Title: Caenorhabditis elegans tag-340, START domain-containing protein

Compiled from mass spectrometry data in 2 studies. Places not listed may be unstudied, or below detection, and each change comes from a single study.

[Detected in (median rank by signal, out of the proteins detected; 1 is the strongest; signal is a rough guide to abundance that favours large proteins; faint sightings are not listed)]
- young adult | #3400 of 5400 (1 study)

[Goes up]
- whole adult Caenorhabditis elegans worms fed E. coli HT115 | adult day 12 vs adult day 2, both control RNAi | 6.6× (n=5)

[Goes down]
- whole adult Caenorhabditis elegans worms fed E. coli HT115 | tif-1A RNAi vs control RNAi at adult day 12 | 5.7× (n=5)